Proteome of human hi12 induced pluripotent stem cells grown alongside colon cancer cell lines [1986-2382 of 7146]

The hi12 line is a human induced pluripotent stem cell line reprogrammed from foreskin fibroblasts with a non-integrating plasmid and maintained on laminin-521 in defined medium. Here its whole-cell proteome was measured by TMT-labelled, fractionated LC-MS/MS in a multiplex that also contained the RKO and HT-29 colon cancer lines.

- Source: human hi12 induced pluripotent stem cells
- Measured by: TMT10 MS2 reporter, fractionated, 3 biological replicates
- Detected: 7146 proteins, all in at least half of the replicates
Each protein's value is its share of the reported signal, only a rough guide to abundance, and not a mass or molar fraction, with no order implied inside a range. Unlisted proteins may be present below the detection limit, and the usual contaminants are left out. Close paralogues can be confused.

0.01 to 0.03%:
- Angio-associated migratory cell protein (AAMP) [Q13685]
- Alanine--tRNA ligase, mitochondrial (AARS2) [Q5JTZ9]
- Iron-sulfur clusters transporter ABCB7, mitochondrial (ABCB7) [O75027]
- Costars family protein ABRACL (ABRACL) [Q9P1F3]
- Isobutyryl-CoA dehydrogenase, mitochondrial (ACAD8) [Q9UKU7]
- Long-chain-fatty-acid--CoA ligase 4 (ACSL4) [O60488]
- Disintegrin and metalloproteinase domain-containing protein 10 (ADAM10) [O14672]
- ATPase family gene 2 protein homolog A (AFG2A) [Q8NB90]
- 1-acyl-sn-glycerol-3-phosphate acyltransferase epsilon (AGPAT5) [Q9NUQ2]
- A-kinase anchor protein 17A (AKAP17A) [Q02040]
- Aldehyde dehydrogenase, mitochondrial (ALDH2) [P05091]
- Methylmalonate-semialdehyde/malonate-semialdehyde dehydrogenase [acylating], mitochondrial (ALDH6A1) [Q02252]
- Anaphase-promoting complex subunit 7 (ANAPC7) [Q9UJX3]
- Anoctamin-10 (ANO10) [Q9NW15]
- AP-1 complex subunit mu-2 (AP1M2) [Q9Y6Q5]
- Amyloid-beta precursor protein (APP) [P05067]
- RNA helicase aquarius (AQR) [O60306]
- ADP-ribosylation factor GTPase-activating protein 3 (ARFGAP3) [Q9NP61]
- Brefeldin A-inhibited guanine nucleotide-exchange protein 2 (ARFGEF2) [Q9Y6D5]
- Rho GTPase-activating protein 17 (ARHGAP17) [Q68EM7]
- Rho guanine nucleotide exchange factor 18 (ARHGEF18) [Q6ZSZ5]
- AT-rich interactive domain-containing protein 1B (ARID1B) [A0A3F2YNW7]
- AT-rich interactive domain-containing protein 4B (ARID4B) [Q4LE39]
- E3 ubiquitin-protein ligase ARIH1 (ARIH1) [Q9Y4X5]
- ARL14 effector protein (ARL14EP) [Q8N8R7]
- ADP-ribosylation factor-like protein 2 (ARL2) [P36404]
- Armadillo repeat-containing protein 8 (ARMC8) [Q8IUR7]
- Armadillo repeat-containing X-linked protein 2 (ARMCX2) [Q7L311]
- Argininosuccinate lyase (ASL) [P04424]
- ATPase family AAA domain-containing protein 2 (ATAD2) [Q6PL18]
- Cyclic AMP-dependent transcription factor ATF-2 (ATF2) [P15336]
- Calcium-transporting ATPase type 2C member 1 (ATP2C1) [P98194]
- V-type proton ATPase 116 kDa subunit a 2 (ATP6V0A2) [Q9Y487]
- V-type proton ATPase subunit B, brain isoform (ATP6V1B2) [P21281]
- Dehydrogenase/reductase SDR family member 6 (BDH2) [Q9BUT1]
- Vesicle transport protein SEC20 (BNIP1) [Q12981]
- BUD13 homolog (BUD13) [Q9BRD0]
- Bystin (BYSL) [Q13895]
- Calmodulin-regulated spectrin-associated protein 2 (CAMSAP2) [Q08AD1]
- Calmodulin-regulated spectrin-associated protein 3 (CAMSAP3) [Q9P1Y5]
- F-actin-capping protein subunit alpha-1 (CAPZA1) [P52907]
- Histone-arginine methyltransferase CARM1 (CARM1) [Q86X55]
- Coiled-coil domain-containing protein 86 (CCDC86) [Q9H6F5]
- Coiled-coil domain-containing protein 91 (CCDC91) [Q7Z6B0]
- CD2 antigen cytoplasmic tail-binding protein 2 (CD2BP2) [O95400]
- Cell division cycle protein 16 homolog (CDC16) [Q13042]
- Protein CDV3 homolog (CDV3) [Q9UKY7]
- Centrosomal protein of 170 kDa protein B (CEP170B) [Q9Y4F5]
- Centrosomal protein of 85 kDa (CEP85) [Q6P2H3]
- Ceramide transfer protein (CERT1) [Q9Y5P4]
- Craniofacial development protein 1 (CFDP1) [Q9UEE9]
- Charged multivesicular body protein 2a (CHMP2A) [O43633]
- CLIP-associating protein 2 (CLASP2) [O75122]
- Putative lipid scramblase CLPTM1 (CLPTM1) [O96005]
- CCR4-NOT transcription complex subunit 9 (CNOT9) [Q92600]
- Protein canopy homolog 3 (CNPY3) [Q9BT09]
- Cytochrome c oxidase assembly factor 7 (COA7) [Q96BR5]
- Protein cordon-bleu (COBL) [O75128]
- Copine-1 (CPNE1) [Q99829]
- Cleavage and polyadenylation specificity factor subunit 7 (CPSF7) [Q8N684]
- Crk-like protein (CRKL) [P46109]
- Transcriptional repressor CTCF (CTCF) [P49711]
- RNA polymerase II subunit A C-terminal domain phosphatase (CTDP1) [Q9Y5B0]
- Cullin-5 (CUL5) [Q93034]
- Cytochrome c (CYCS) [P99999]
- CYFIP-related Rac1 interactor B (CYRIB) [Q9NUQ9]
- Death-associated protein kinase 3 (DAPK3) [O43293]
- Death domain-associated protein 6 (DAXX) [Q9UER7]
- DAZ-associated protein 1 (DAZAP1) [Q96EP5]
- m7GpppX diphosphatase (DCPS) [Q96C86]
- N(G),N(G)-dimethylarginine dimethylaminohydrolase 1 (DDAH1) [O94760]
- Putative hydrolase DDAH2 (DDAH2) [O95865]
- Protein DDI1 homolog 2 (DDI2) [Q5TDH0]
- ATP-dependent RNA helicase DDX39A (DDX39A) [O00148]
- Probable ATP-dependent RNA helicase DDX47 (DDX47) [Q9H0S4]
- ATP-dependent RNA helicase DDX55 (DDX55) [Q8NHQ9]
- Probable ATP-dependent RNA helicase DDX56 (DDX56) [Q9NY93]
- Dehydrogenase/reductase SDR family member 4 (DHRS4) [Q9BTZ2]
- Endoribonuclease Dicer (DICER1) [Q9UPY3]
- Disks large homolog 5 (DLG5) [Q8TDM6]
- DnaJ homolog subfamily C member 10 (DNAJC10) [Q8IXB1]
- DnaJ homolog subfamily C member 9 (DNAJC9) [Q8WXX5]
- Dihydropyrimidinase-related protein 5 (DPYSL5) [Q9BPU6]
- Dr1-associated corepressor (DRAP1) [Q14919]
- Desmocollin-2 (DSC2) [Q02487]
- Delta(3,5)-Delta(2,4)-dienoyl-CoA isomerase, mitochondrial (ECH1) [Q13011]
- Ethylmalonyl-CoA decarboxylase (ECHDC1) [Q9NTX5]
- Enhancer of mRNA-decapping protein 3 (EDC3) [Q96F86]
- EH domain-binding protein 1 (EHBP1) [Q8NDI1]
- Interferon-induced, double-stranded RNA-activated protein kinase (EIF2AK2) [P19525]
- eIF-2-alpha kinase GCN2 (EIF2AK4) [Q9P2K8]
- Eukaryotic initiation factor 4A-II (EIF4A2) [Q14240]
- Elongator complex protein 2 (ELP2) [Q6IA86]
- ER membrane protein complex subunit 2 (EMC2) [Q15006]
- Ribosomal RNA small subunit methyltransferase NEP1 (EMG1) [Q92979]
- Epithelial cell adhesion molecule (EPCAM) [P16422]
- Epidermal growth factor receptor kinase substrate 8-like protein 2 (EPS8L2) [Q9H6S3]
- Electron transfer flavoprotein subunit alpha, mitochondrial (ETFA) [P13804]
- Electron transfer flavoprotein subunit beta (ETFB) [P38117]
- Exocyst complex component 3 (EXOC3) [O60645]
- FAS-associated factor 2 (FAF2) [Q96CS3]
- Protein FAM50A (FAM50A) [Q14320]
- Protein FAM76B (FAM76B) [Q5HYJ3]
- FYVE, RhoGEF and PH domain-containing protein 4 (FGD4) [Q96M96]
- Four and a half LIM domains protein 2 (FHL2) [Q14192]
- Formin-like protein 2 (FMNL2) [Q96PY5]
- Formin-binding protein 4 (FNBP4) [Q8N3X1]
- Fibronectin type-III domain-containing protein 3A (FNDC3A) [Q9Y2H6]
- Ferritin heavy chain (FTH1) [P02794]
- FYVE and coiled-coil domain-containing protein 1 (FYCO1) [Q9BQS8]
- Neuromodulin (GAP43) [P17677]
- Glutamyl-tRNA(Gln) amidotransferase subunit B, mitochondrial (GATB) [O75879]
- GRIP and coiled-coil domain-containing protein 1 (GCC1) [Q96CN9]
- Glutamate--cysteine ligase catalytic subunit (GCLC) [P48506]
- Gem-associated protein 4 (GEMIN4) [P57678]
- GDP-L-fucose synthase (GFUS) [Q13630]
- DNA replication complex GINS protein SLD5 (GINS4) [Q9BRT9]
- ARF GTPase-activating protein GIT1 (GIT1) [Q9Y2X7]
- Guanine nucleotide-binding protein G(i) subunit alpha-2 (GNAI2) [P04899]
- Guanine nucleotide-binding protein G(o) subunit alpha (GNAO1) [P09471]
- Guanine nucleotide-binding protein G(I)/G(S)/G(T) subunit beta-1 (GNB1) [P62873]
- Golgi phosphoprotein 3 (GOLPH3) [Q9H4A6]
- Golgi phosphoprotein 3-like (GOLPH3L) [Q9H4A5]
- Glyoxylate reductase/hydroxypyruvate reductase (GRHPR) [Q9UBQ7]
- GrpE protein homolog 2, mitochondrial (GRPEL2) [Q8TAA5]
- General transcription factor 3C polypeptide 3 (GTF3C3) [Q9Y5Q9]
- GTP-binding protein 1 (GTPBP1) [O00178]
- Histone H1.1 (H1-1) [Q02539]
- Hydroxyacyl-coenzyme A dehydrogenase, mitochondrial (HADH) [Q16836]
- Holocytochrome c-type synthase (HCCS) [P53701]
- HLA class I histocompatibility antigen, A alpha chain (HLA-A) [P04439]
- Heme oxygenase 2 (HMOX2) [P30519]
- Heterochromatin protein 1-binding protein 3 (HP1BP3) [Q5SSJ5]
- Hypoxanthine-guanine phosphoribosyltransferase (HPRT1) [P00492]
- Very-long-chain 3-oxoacyl-CoA reductase (HSD17B12) [Q53GQ0]
- Heat shock 70 kDa protein 4L (HSPA4L) [O95757]
- Inhibitor of nuclear factor kappa-B kinase-interacting protein (IKBIP) [Q70UQ0]
- NF-kappa-B essential modulator (IKBKG) [Q9Y6K9]
- Inositol monophosphatase 1 (IMPA1) [P29218]
- Inhibitor of growth protein 1 (ING1) [Q9UK53]
- Phosphatidylinositol 3,4,5-trisphosphate 5-phosphatase 2 (INPPL1) [O15357]
- Inositol 1,4,5-trisphosphate-gated calcium channel ITPR2 (ITPR2) [Q14571]
- Junctophilin-1 (JPH1) [Q9HDC5]
- KN motif and ankyrin repeat domain-containing protein 1 (KANK1) [Q14678]
- BTB/POZ domain-containing protein KCTD3 (KCTD3) [Q9Y597]
- Kinesin-like protein KIF1B (KIF1B) [O60333]
- Kinesin-like protein KIF22 (KIF22) [Q14807]
- Kinesin-like protein KIF3A (KIF3A) [Q9Y496]
- Kinesin-like protein KIF7 (KIF7) [Q2M1P5]
- KIF-binding protein (KIFBP) [Q96EK5]
- DNA/RNA-binding protein KIN17 (KIN) [O60870]
- Kinesin light chain 2 (KLC2) [Q9H0B6]
- Small kinetochore-associated protein (KNSTRN) [Q9Y448]
- Importin subunit alpha-4 (KPNA3) [O00505]
- Protein KRI1 homolog (KRI1) [Q8N9T8]
- KRR1 small subunit processome component homolog (KRR1) [Q13601]
- Ladinin-1 (LAD1) [O00515]
- La-related protein 4B (LARP4B) [Q92615]
- Leucine--tRNA ligase, mitochondrial (LARS2) [Q15031]
- Low-density lipoprotein receptor (LDLR) [P01130]
- LIM and senescent cell antigen-like-containing domain protein 1 (LIMS1) [P48059]
- LLGL scribble cell polarity complex component 2 (LLGL2) [Q6P1M3]
- Vesicular integral-membrane protein VIP36 (LMAN2) [Q12907]
- Lysophosphatidylcholine acyltransferase 1 (LPCAT1) [Q8NF37]
- Protein LSM14 homolog B (LSM14B) [Q9BX40]
- U6 snRNA-associated Sm-like protein LSm4 (LSM4) [Q9Y4Z0]
- Lipolysis-stimulated lipoprotein receptor (LSR) [Q86X29]
- Tyrosine-protein kinase Lyn (LYN) [P07948]
- Mitotic spindle assembly checkpoint protein MAD2A (MAD2L1) [Q13257]
- Mitogen-activated protein kinase 3 (MAPK3) [P27361]
- Microtubule-associated protein RP/EB family member 2 (MAPRE2) [Q15555]
- Serine/threonine-protein kinase greatwall (MASTL) [Q96GX5]
- Calcium uniporter protein, mitochondrial (MCU) [Q8NE86]
- NADP-dependent malic enzyme (ME1) [P48163]
- Mediator of RNA polymerase II transcription subunit 17 (MED17) [Q9NVC6]
- 7SK snRNA methylphosphate capping enzyme (MEPCE) [Q7L2J0]
- Methionine aminopeptidase 1 (METAP1) [P53582]
- N(6)-adenosine-methyltransferase non-catalytic subunit METTL14 (METTL14) [Q9HCE5]
- RNA N(6)-adenosine-methyltransferase METTL16 (METTL16) [Q86W50]
- Mitofusin-1 (MFN1) [Q8IWA4]
- GATOR2 complex protein MIOS (MIOS) [Q9NXC5]
- Muskelin (MKLN1) [Q9UL63]
- Matrix metalloproteinase-14 (MMP14) [P50281]
- MOB kinase activator 1A (MOB1A/MOB1B) [Q9H8S9]
- MORC family CW-type zinc finger protein 3 (MORC3) [Q14149]
- Mortality factor 4-like protein 1 (MORF4L1) [Q9UBU8]
- Large ribosomal subunit protein uL1m (MRPL1) [Q9BYD6]
- Large ribosomal subunit protein uL24m (MRPL24) [Q96A35]
- Large ribosomal subunit protein uL3m (MRPL3) [P09001]
- Large ribosomal subunit protein mL37 (MRPL37) [Q9BZE1]
- Large ribosomal subunit protein mL45 (MRPL45) [Q9BRJ2]
- Large ribosomal subunit protein mL46 (MRPL46) [Q9H2W6]
- Small ribosomal subunit protein mS35 (MRPS35) [P82673]
- mRNA turnover protein 4 homolog (MRTO4) [Q9UKD2]
- Metastasis-associated protein MTA3 (MTA3) [Q9BTC8]
- S-methyl-5'-thioadenosine phosphorylase (MTAP) [Q13126]
- Bifunctional methylenetetrahydrofolate dehydrogenase/cyclohydrolase, mitochondrial (MTHFD2) [P13995]
- Translation initiation factor IF-2, mitochondrial (MTIF2) [P46199]
- Unconventional myosin-X (MYO10) [Q9HD67]
- Unconventional myosin-Va (MYO5A) [Q9Y4I1]
- NEDD4-binding protein 1 (N4BP1) [O75113]
- NEDD4-binding protein 2 (N4BP2) [Q86UW6]
- N-alpha-acetyltransferase 50 (NAA50) [E7EQ69]
- Condensin-2 complex subunit D3 (NCAPD3) [P42695]
- Condensin-2 complex subunit G2 (NCAPG2) [Q86XI2]
- Nuclear cap-binding protein subunit 1 (NCBP1) [Q09161]
- BOS complex subunit NCLN (NCLN) [Q969V3]
- NADH dehydrogenase [ubiquinone] 1 alpha subcomplex subunit 2 (NDUFA2) [O43678]
- NADH dehydrogenase [ubiquinone] 1 alpha subcomplex assembly factor 4 (NDUFAF4) [Q9P032]
- NADH dehydrogenase [ubiquinone] 1 beta subcomplex subunit 10 (NDUFB10) [O96000]
- Nectin-2 (NECTIN2) [Q92692]
- Neurofilament medium polypeptide (NEFM) [P07197]
- Negative elongation factor A (NELFA) [Q9H3P2]
- Negative elongation factor E (NELFE) [P18615]
- Nucleolus and neural progenitor protein (NEPRO) [Q6NW34]
- Protein Niban 2 (NIBAN2) [Q96TA1]
- Protein NipSnap homolog 1 (NIPSNAP1) [Q9BPW8]
- Polynucleotide 5'-hydroxyl-kinase NOL9 (NOL9) [Q5SY16]
- NOP protein chaperone 1 (NOPCHAP1) [Q8N5I9]
- Ribosyldihydronicotinamide dehydrogenase [quinone] (NQO2) [P16083]
- 5'-nucleotidase domain-containing protein 2 (NT5DC2) [Q9H857]
- Nuclear ubiquitous casein and cyclin-dependent kinase substrate 1 (NUCKS1) [Q9H1E3]
- NudC domain-containing protein 1 (NUDCD1) [Q96RS6]
- NudC domain-containing protein 3 (NUDCD3) [Q8IVD9]
- Nucleoporin Nup37 (NUP37) [Q8NFH4]
- Nuclear pore complex protein Nup85 (NUP85) [Q9BW27]
- 5-oxoprolinase (OPLAH) [O14841]
- Optineurin (OPTN) [Q96CV9]
- Oxysterol-binding protein-related protein 10 (OSBPL10) [Q9BXB5]
- Oxysterol-binding protein-related protein 1 (OSBPL1A) [Q9BXW6]
- Prolyl 3-hydroxylase 3 (P3H3) [Q8IVL6]
- Polyadenylate-binding protein 2 (PABPN1) [Q86U42]
- Polyadenylate-binding protein-interacting protein 1 (PAIP1) [Q9H074]
- Serine/threonine-protein kinase PAK 1 (PAK1) [Q13153]
- PRKC apoptosis WT1 regulator protein (PAWR) [Q96IZ0]
- Pyruvate carboxylase, mitochondrial (PC) [P11498]
- Propionyl-CoA carboxylase alpha chain, mitochondrial (PCCA) [P05165]
- PCI domain-containing protein 2 (PCID2) [Q5JVF3]
- Ethanolamine-phosphate cytidylyltransferase (PCYT2) [Q99447]
- Programmed cell death protein 4 (PDCD4) [Q53EL6]
- Pyruvate dehydrogenase protein X component, mitochondrial (PDHX) [O00330]
- PDZ and LIM domain protein 7 (PDLIM7) [Q9NR12]
- Phosphatidylethanolamine-binding protein 1 (PEBP1) [P30086]
- ATP-dependent 6-phosphofructokinase, liver type (PFKL) [P17858]
- Phosphopentomutase (PGM2) [Q96G03]
- Glycerol-3-phosphate phosphatase (PGP) [A6NDG6]
- Membrane-associated progesterone receptor component 1 (PGRMC1) [O00264]
- Phosphorylated adapter RNA export protein (PHAX) [Q9H814]
- Phosphatidylinositol-binding clathrin assembly protein (PICALM) [Q13492]
- Plakophilin-4 (PKP4) [Q99569]
- Protein O-glucosyltransferase 2 (POGLUT2) [Q6UW63]
- Protein phosphatase methylesterase 1 (PPME1) [Q9Y570]
- Protein regulator of cytokinesis 1 (PRC1) [O43663]
- Peroxiredoxin-2 (PRDX2) [P32119]
- Peroxiredoxin-5, mitochondrial (PRDX5) [P30044]
- Guanine nucleotide-exchange factor SEC12 (PREB) [Q9HCU5]
- DNA primase small subunit (PRIM1) [P49642]
- Mitochondrial ribonuclease P catalytic subunit (PRORP) [O15091]
- Pre-mRNA-splicing factor 38B (PRPF38B) [Q5VTL8]
- Phosphoribosyl pyrophosphate synthase-associated protein 2 (PRPSAP2) [O60256]
- Proline-rich protein 36 (PRR36) [Q9H6K5]
- Proteasome subunit beta type-1 (PSMB1) [P20618]
- Proteasome subunit beta type-2 (PSMB2) [P49721]
- Proteasome subunit beta type-5 (PSMB5) [P28074]
- 26S proteasome non-ATPase regulatory subunit 7 (PSMD7) [P51665]
- Proteasome activator complex subunit 1 (PSME1) [Q06323]
- Polypyrimidine tract-binding protein 2 (PTBP2) [Q9UKA9]
- Pentatricopeptide repeat-containing protein 1, mitochondrial (PTCD1) [O75127]
- Prostaglandin E synthase 2 (PTGES2) [Q9H7Z7]
- Tyrosine-protein phosphatase non-receptor type 1 (PTPN1) [P18031]
- Tyrosine-protein phosphatase non-receptor type 13 (PTPN13) [Q12923]
- Tyrosine-protein phosphatase non-receptor type 6 (PTPN6) [P29350]
- Putative peptidyl-tRNA hydrolase PTRHD1 (PTRHD1) [Q6GMV3]
- Pyrroline-5-carboxylate reductase 2 (PYCR2) [Q96C36]
- Queuosine 5'-phosphate N-glycosylase/hydrolase (QNG1) [Q5T6V5]
- Ras-related protein Rab-8A (RAB8A) [P61006]
- Geranylgeranyl transferase type-2 subunit alpha (RABGGTA) [Q92696]
- mRNA export factor RAE1 (RAE1) [P78406]
- Ras-related protein Ral-A (RALA) [P11233]
- RNA-binding protein 12B (RBM12B) [Q8IXT5]
- RNA-binding protein 15 (RBM15) [Q96T37]
- Splicing factor 45 (RBM17) [Q96I25]
- RNA-binding protein 3 (RBM3) [P98179]
- RING finger and CHY zinc finger domain-containing protein 1 (RCHY1) [Q96PM5]
- REST corepressor 2 (RCOR2) [Q8IZ40]
- Replication factor C subunit 4 (RFC4) [P35249]
- Replication factor C subunit 5 (RFC5) [P40937]
- Large ribosomal subunit protein eL21 (RPL21) [P46778]
- Large ribosomal subunit protein eL36 (RPL36) [Q9Y3U8]
- Small ribosomal subunit protein uS12 (RPS23) [P62266]
- Ribosomal protein S6 kinase alpha-1 (RPS6KA1) [Q15418]
- Replication termination factor 2 (RTF2) [Q9BY42]
- RING1 and YY1-binding protein (RYBP) [Q8N488]
- Deoxynucleoside triphosphate triphosphohydrolase SAMHD1 (SAMHD1) [Q9Y3Z3]
- Sorting and assembly machinery component 50 homolog (SAMM50) [Q9Y512]
- Protein strawberry notch homolog 1 (SBNO1) [A3KN83]
- N-terminal kinase-like protein (SCYL1) [Q96KG9]
- 45 kDa calcium-binding protein (SDF4) [Q9BRK5]
- Succinate dehydrogenase [ubiquinone] iron-sulfur subunit, mitochondrial (SDHB) [P21912]
- Signal peptidase complex catalytic subunit SEC11A (SEC11A) [P67812]
- Protein transport protein Sec23A (SEC23A) [Q15436]
- Protein transport protein Sec24C (SEC24C) [P53992]
- Translocation protein SEC62 (SEC62) [Q99442]
- Selenoprotein F (SELENOF) [O60613]
- Serpin B6 (SERPINB6) [P35237]
- Splicing factor 3A subunit 2 (SF3A2) [Q15428]
- Splicing factor 3B subunit 6 (SF3B6) [Q9Y3B4]
- Sphingosine-1-phosphate lyase 1 (SGPL1) [O95470]
- SH3 domain-binding protein 1 (SH3BP1/BARGIN) [Q9Y3L3]
- Paired amphipathic helix protein Sin3b (SIN3B) [O75182]
- Zinc transporter SLC39A7 (SLC39A7) [Q92504]
- SWI/SNF-related matrix-associated actin-dependent regulator of chromatin subfamily B member 1 (SMARCB1) [Q12824]
- Nonsense-mediated mRNA decay factor SMG7 (SMG7) [Q92540]
- Acid sphingomyelinase-like phosphodiesterase 3b (SMPDL3B) [Q92485]
- Synaptosomal-associated protein 29 (SNAP29) [O95721]
- Sorting nexin-1 (SNX1) [Q13596]
- Sorbitol dehydrogenase (SORD) [Q00796]
- 28S rRNA (uridine-N(3))-methyltransferase (SPOUT1) [Q5T280]
- Sorcin (SRI) [P30626]
- SRSF protein kinase 2 (SRPK2) [P78362]
- Serine/arginine-rich splicing factor 10 (SRSF10) [O75494]
- Serine/arginine-rich splicing factor 5 (SRSF5) [Q13243]
- Translocon-associated protein subunit gamma (SSR3) [Q9UNL2]
- Serine/threonine-protein kinase 10 (STK10) [O94804]
- Syntaxin-binding protein 2 (STXBP2) [Q15833]
- Syntaxin-binding protein 4 (STXBP4) [Q6ZWJ1]
- SURP and G-patch domain-containing protein 2 (SUGP2) [Q8IX01]
- Polycomb protein SUZ12 (SUZ12) [Q15022]
- Synergin gamma (SYNRG) [Q9UMZ2]
- Transcriptional adapter 3 (TADA3) [O75528]
- Transcription initiation factor TFIID subunit 6 (TAF6) [P49848]
- Deoxyribonuclease TATDN1 (TATDN1) [Q6P1N9]
- TBC1 domain family member 13 (TBC1D13) [Q9NVG8]
- TBC1 domain family member 17 (TBC1D17) [Q9HA65]
- F-box-like/WD repeat-containing protein TBL1XR1 (TBL1XR1) [Q9BZK7]
- Transcription elongation factor A protein-like 4 (TCEAL4) [Q96EI5]
- Telomere length regulation protein TEL2 homolog (TELO2) [Q9Y4R8]
- Telomeric repeat-binding factor 1 (TERF1) [P54274]
- Tuftelin-interacting protein 11 (TFIP11) [Q9UBB9]
- Trimethylguanosine synthase (TGS1) [Q96RS0]
- tRNA (guanine(6)-N(2))-methyltransferase THUMP3 (THUMPD3) [Q9BV44]
- Mitochondrial import inner membrane translocase subunit TIM50 (TIMM50) [Q3ZCQ8]
- Thymidine kinase, cytosolic (TK1) [P04183]
- Transmembrane 9 superfamily member 4 (TM9SF4) [Q92544]
- Transmembrane emp24 domain-containing protein 10 (TMED10) [P49755]
- Transmembrane protein 209 (TMEM209) [Q96SK2]
- Trinucleotide repeat-containing gene 6B protein (TNRC6B) [Q9UPQ9]
- Mitochondrial import receptor subunit TOM34 (TOMM34) [Q15785]
- Mitochondrial import receptor subunit TOM40 homolog (TOMM40) [O96008]
- Apoptosis-stimulating of p53 protein 2 (TP53BP2) [Q13625]
- Tumor protein D54 (TPD52L2) [O43399]
- E3 ubiquitin/ISG15 ligase TRIM25 (TRIM25) [Q14258]
- TRIO and F-actin-binding protein (TRIOBP) [Q9H2D6]
- Pachytene checkpoint protein 2 homolog (TRIP13) [Q15645]
- Thyroid receptor-interacting protein 6 (TRIP6) [Q15654]
- tRNA (guanine(37)-N(1))-methyltransferase (TRMT5) [Q32P41]
- Elongation factor Ts, mitochondrial (TSFM) [P43897]
- Tetratricopeptide repeat protein 4 (TTC4) [O95801]
- Thioredoxin domain-containing protein 12 (TXNDC12) [O95881]
- Ubiquitin-ribosomal protein eL40 fusion protein (UBA52) [P62987]
- Ubiquitin-conjugating enzyme E2 S (UBE2S) [Q16763]
- Ubiquitin-conjugating enzyme E2 variant 1 (UBE2V1) [Q13404]
- Putative E3 ubiquitin-protein ligase UBR7 (UBR7) [Q8N806]
- Uridine-cytidine kinase 2 (UCK2) [Q9BZX2]
- Unhealthy ribosome biogenesis protein 2 homolog (URB2) [Q14146]
- Ubiquitin carboxyl-terminal hydrolase 24 (USP24) [Q9UPU5]
- Ubiquitin carboxyl-terminal hydrolase 28 (USP28) [Q96RU2]
- Ubiquitin carboxyl-terminal hydrolase 32 (USP32) [Q8NFA0]
- Ubiquitin carboxyl-terminal hydrolase 39 (USP39) [Q53GS9]
- U3 small nucleolar RNA-associated protein 4 homolog (UTP4) [Q969X6]
- Protein VAC14 homolog (VAC14) [Q08AM6]
- Vesicle-associated membrane protein-associated protein B/C (VAPB) [O95292]
- Synaptic vesicle membrane protein VAT-1 homolog-like (VAT1L) [Q9HCJ6]
- Guanine nucleotide exchange factor VAV2 (VAV2) [P52735]
- Non-selective voltage-gated ion channel VDAC3 (VDAC3) [Q9Y277]
- Protein virilizer homolog (VIRMA) [Q69YN4]
- Intermembrane lipid transfer protein VPS13C (VPS13C) [Q709C8]
- Vacuolar protein sorting-associated protein 45 (VPS45) [Q9NRW7]
- Vacuolar protein sorting-associated protein 52 homolog (VPS52) [Q8N1B4]
- WD repeat-containing protein 11 (WDR11) [Q9BZH6]
- WD repeat-containing protein 48 (WDR48) [Q8TAF3]
- Wee1-like protein kinase (WEE1) [P30291]
- Wolframin (WFS1) [O76024]
- Serine/threonine-protein kinase WNK2 (WNK2) [Q9Y3S1]
- Bifunctional 3'-5' exonuclease/ATP-dependent helicase WRN (WRN) [Q14191]
- 5'-3' exoribonuclease 1 (XRN1) [Q8IZH2]
- Tyrosine--tRNA ligase, mitochondrial (YARS2) [Q9Y2Z4]
- Synaptobrevin homolog YKT6 (YKT6) [O15498]
- ATP-dependent zinc metalloprotease YME1L1 (YME1L1) [Q96TA2]
- Transcriptional repressor protein YY1 (YY1) [P25490]
- Zinc finger C2HC domain-containing protein 1A (ZC2HC1A) [Q96GY0]
- Zinc finger CCCH domain-containing protein 7A (ZC3H7A) [Q8IWR0]
- Zinc finger CCCH domain-containing protein 8 (ZC3H8) [Q8N5P1]
- Zinc finger C3HC-type protein 1 (ZC3HC1) [Q86WB0]
- Zinc finger CCHC domain-containing protein 8 (ZCCHC8) [Q6NZY4]
- CAAX prenyl protease 1 homolog (ZMPSTE24) [O75844]
- Box C/D snoRNA protein 1 (ZNHIT6) [Q9NWK9]